**GNAZ (Uncharacterized protein), Gallus gallus [F1NZY0]**

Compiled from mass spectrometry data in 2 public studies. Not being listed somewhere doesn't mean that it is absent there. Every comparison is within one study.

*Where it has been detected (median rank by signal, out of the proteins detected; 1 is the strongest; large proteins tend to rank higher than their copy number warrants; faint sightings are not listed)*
  brain; rank 1300 of 6300 (1 study)

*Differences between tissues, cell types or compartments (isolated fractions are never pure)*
  Gallus gallus embryo cells; migrasomes (collagen) vs cell body: 1.9× higher (n=3)
  Gallus gallus embryo cells; migrasomes (trypsin) vs cell body: 1.7× higher (n=2)